Danio rerio postna (Periostin, osteoblast-specific factor a)

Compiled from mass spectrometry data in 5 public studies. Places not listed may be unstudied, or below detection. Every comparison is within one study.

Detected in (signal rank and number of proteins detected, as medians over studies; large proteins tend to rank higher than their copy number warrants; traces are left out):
- atrium: rank 680 of 5300 (1 study)
- ventricle: rank 800 of 5000 (1 study)
- larva: rank 1000 of 6000 (1 study)
- larval trunk: rank 1500 of 6800 (1 study)
- gastrointestinal tract: rank 820 of 1700 (1 study)

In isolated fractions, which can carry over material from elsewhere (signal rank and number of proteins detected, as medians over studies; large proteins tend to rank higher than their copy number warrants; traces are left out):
- heart ventricle, decellularized extracellular matrix: rank 28 of 360 (1 study)
- heart ventricle, half-decellularized extracellular matrix: rank 34 of 370 (1 study)

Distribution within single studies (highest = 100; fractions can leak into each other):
- fractions of heart ventricle: decellularized extracellular matrix 100, half-decellularized extracellular matrix 39